TG 18:0_36:4

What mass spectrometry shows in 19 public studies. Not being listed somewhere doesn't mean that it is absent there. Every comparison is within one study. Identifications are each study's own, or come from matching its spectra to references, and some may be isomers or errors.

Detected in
• blood plasma (Homo sapiens) — 4 studies
• liver (Mus musculus) — 2 studies
• blood serum (Bos taurus) — 1 study
• blood serum (Homo sapiens) — 1 study
• adipose stem cells (Homo sapiens) — 1 study
• umbilical cord blood plasma (Homo sapiens) — 1 study
• MCF-7 cells (Homo sapiens) — 1 study
• T-47D cells (Homo sapiens) — 1 study
• feces (Homo sapiens) — 1 study
• A549 cells (Homo sapiens) — 1 study
• T3M4 cells (Homo sapiens) — 1 study
• bone marrow-derived macrophages (Mus musculus) — 1 study
• liver tumor (Mus musculus) — 1 study
• blood plasma (Mus musculus) — 1 study
• white adipose tissue (Myotis lucifugus) — 1 study
• liver (Rattus norvegicus) — 1 study

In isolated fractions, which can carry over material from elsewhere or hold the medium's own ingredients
• SH-SY5Y cells, endolysosomes (Homo sapiens) — 1 study

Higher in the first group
• plasma of mice bearing A375 human melanoma xenografts; long-chain triglyceride ketogenic diet vs control diet: 4.7x (n=11)
• plasma of mice bearing A375 human melanoma xenografts; LCT-MCT ketogenic diet vs control diet: 4.6x (n=10)
• plasma of mice bearing WM3000 human melanoma xenografts; long-chain triglyceride ketogenic diet vs control diet: 4.4x (n=12)
• plasma of mice bearing WM3000 human melanoma xenografts; LCT-MCT ketogenic diet vs control diet: 4.7x (n=12); this study has 3 more such comparisons
• bone marrow-derived macrophages from male C57BL/6J mice; acetylated LDL preload vs untreated: 50x (n=4)
• bone marrow-derived macrophages from male C57BL/6J mice; TLR3 ligand (48 h) vs untreated: 18x (n=4)
• bone marrow-derived macrophages from male C57BL/6J mice; TLR4 ligand (48 h) vs untreated: 40x (n=4)
• bone marrow-derived macrophages from male C57BL/6J mice; TLR3 ligand (48 h) vs no ligand, both preloaded with acetylated LDL: 3.5x (n=4); this study has 2 more such comparisons
• bone marrow-derived macrophages differentiated in culture from C57BL/6J mice; TLR3 ligand (24 h) vs untreated: 4.4x (n=4)
• bone marrow-derived macrophages differentiated in culture from C57BL/6J mice; TLR4 ligand (24 h) vs untreated: 3.7x (n=4)
• bone marrow-derived macrophages differentiated in culture from C57BL/6J mice; TLR3 ligand (48 h) vs untreated: 19x (n=4)
• bone marrow-derived macrophages differentiated in culture from C57BL/6J mice; TLR4 ligand (48 h) vs untreated: 14x (n=4)
• bone marrow-derived macrophages differentiated in culture from C57BL/6J mice; TLR7 ligand (48 h) vs untreated: 2.9x (n=4)
• bone marrow-derived macrophages from C57BL/6J mice; TLR3 ligand (48 h) vs untreated: 30x (n=4)
• bone marrow-derived macrophages from C57BL/6J mice; TLR4 ligand (48 h) vs untreated: 20x (n=4)
• bone marrow-derived macrophages from C57BL/6J mice; TLR7 ligand (48 h) vs untreated: 8x (n=4)
• bone marrow-derived macrophages from C57BL/6J mice; TLR9 ligand (48 h) vs untreated: 2.6x (n=4)
• bone marrow-derived macrophages from C57BL/6J mice; TLR4 ligand (48 h) vs untreated, in MyD88 knockout: 3.1x (n=4)
• bone marrow-derived macrophages from C57BL/6J mice, wild-type; interferon-beta vs untreated: 1.5x (n=4)
• bone marrow-derived macrophages from C57BL/6J mice, wild-type; interferon-gamma vs untreated: 1.9x (n=4)
• bone marrow-derived macrophages from C57BL/6J mice, wild-type; TLR3 ligand vs untreated: 12x (n=4)
• bone marrow-derived macrophages from C57BL/6J mice, wild-type; TLR4 ligand vs untreated: 5.5x (n=4); this study has 2 more such comparisons
• liver of adult male C57BL/6N mice; high fat diet vs control diet, both PBS injected: 5.1x (n=4)
• human MCF-7 breast cancer cells; giredestrant (7 days) vs DMSO: 2.4x (n=4)
• human MCF-7 breast cancer cells; giredestrant (14 days) vs DMSO: 1.7x (n=4)
• human MCF-7 breast cancer cells; giredestrant (1 nM, 7 days) vs DMSO: 2.7x (n=4)
• human MCF-7 breast cancer cells; palbociclib (200 nM, 7 days) vs DMSO: 1.9x (n=4)
• human MCF-7 breast cancer cells; giredestrant plus palbociclib (7 days) vs DMSO: 8.6x (n=4)